**Nsun5 (28S rRNA (cytosine-C(5))-methyltransferase), Rattus norvegicus [G3V660]**

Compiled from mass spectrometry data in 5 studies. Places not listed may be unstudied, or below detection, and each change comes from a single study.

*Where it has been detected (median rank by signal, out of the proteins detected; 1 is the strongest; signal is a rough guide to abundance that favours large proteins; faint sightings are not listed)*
• INS-1 cells [#2200 of 5000 (1 study)]
• heart primordium [#2800 of 7200 (1 study)]
• RCS cells [#2100 of 3400 (1 study)]
• INS-1E cells [#3900 of 10000 (1 study)]
• primitive heart tube [#3500 of 7100 (1 study)]

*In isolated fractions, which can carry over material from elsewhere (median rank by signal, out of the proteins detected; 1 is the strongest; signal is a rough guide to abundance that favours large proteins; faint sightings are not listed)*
• INS-1E cells, membranes [#1900 of 9300 (1 study)]

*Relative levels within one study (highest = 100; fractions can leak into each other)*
• fractions of INS-1E cells: membranes 100, nucleus 45, whole 37, cytoplasm 7

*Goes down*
• 3 days of differentiation vs undifferentiated myoblasts [membrane-enriched fraction of rat L6 myoblast cell line differentiated into myotubes]: 1.3x (n=3)
• 7-day myotubes vs undifferentiated myoblasts [membrane-enriched fraction of rat L6 myoblast cell line differentiated into myotubes]: 1.4x (n=3)

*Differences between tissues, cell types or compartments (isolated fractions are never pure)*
• cytoplasm vs total lysate [Rattus norvegicus INS-1E cells]: 6.5x lower (n=3)
• membrane fraction vs total lysate [Rattus norvegicus INS-1E cells]: 2.2x higher (n=3)